Title: RPL35B Large ribosomal subunit protein uL29y, Arabidopsis thaliana

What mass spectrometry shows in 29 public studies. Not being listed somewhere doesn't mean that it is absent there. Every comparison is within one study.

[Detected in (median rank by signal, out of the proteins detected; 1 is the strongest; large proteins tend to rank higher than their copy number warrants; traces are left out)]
- rosette | no. 190 of 4600 (2 studies, 110 to 270)
- root | no. 290 of 7100 (4 studies, 150 to 990)
- seedling (Arabidopsis thaliana with Actinacidiphila bryophytorum) | no. 220 of 2400 (1 study)
- embryo | no. 210 of 1900 (1 study)
- seedling (Arabidopsis thaliana with Actinacidiphila cocklensis) | no. 290 of 2400 (1 study)
- cell suspension culture | no. 470 of 4800 (1 study)
- mature pollen | no. 410 of 3700 (1 study)
- cultured cells | no. 590 of 2800 (1 study)
- whole plant | no. 930 of 4500 (4 studies, 570 to 1900)
- seed | no. 960 of 4600 (2 studies, 940 to 980)
- seedling | no. 1100 of 4700 (9 studies, middle half 290 to 1300)
- shoot | no. 1100 of 4400 (5 studies, 450 to 1400)
- leaf epidermis (Arabidopsis thaliana with Fusarium graminearum) | no. 1700 of 3600 (1 study)

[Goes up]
- seeds of Arabidopsis thaliana Col-0; 48 h vs 26 h after imbibition: 7.3x (n=3)
- seedlings of Arabidopsis thaliana Col-0; gun1-101 clpc1 double mutant (20 days) vs wild type (11 days): 2.2x (n=3)
- shoots of Arabidopsis thaliana seedlings; 48 h phosphate resupply vs continued phosphate starvation: 1.8x (n=4)

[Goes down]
- seedlings of Arabidopsis thaliana Col-0; 150 mM NaCl for 2 days vs untreated, in Col-0: 13x (n=3)

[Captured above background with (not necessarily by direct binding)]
- immunoprecipitates from mitochondria-enriched fractions of Arabidopsis thaliana seedlings; RPL18 pull-down vs Col-0 control: quantified only in RPL18 IP (n=2)